# Chlamydomonas reinhardtii PRPL32, Plastid ribosomal protein L32 [CHLRE_07g352850v5]

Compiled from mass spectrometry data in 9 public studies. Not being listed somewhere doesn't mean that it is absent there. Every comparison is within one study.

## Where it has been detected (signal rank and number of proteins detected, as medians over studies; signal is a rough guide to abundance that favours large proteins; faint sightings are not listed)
- cultured cells  no. 490 of 1900 (8 studies, middle half 380 to 580)

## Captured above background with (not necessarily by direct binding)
- anti-HA pull-downs from Chlamydomonas reinhardtii cells; HA-tagged uL5 pull-down (chloramphenicol) vs untagged control pull-down: 7.8x (n=3)
- anti-HA pull-downs from Chlamydomonas reinhardtii cells; HA-tagged uS3 pull-down (chloramphenicol) vs wild-type untagged control pull-down: 10x (n=3)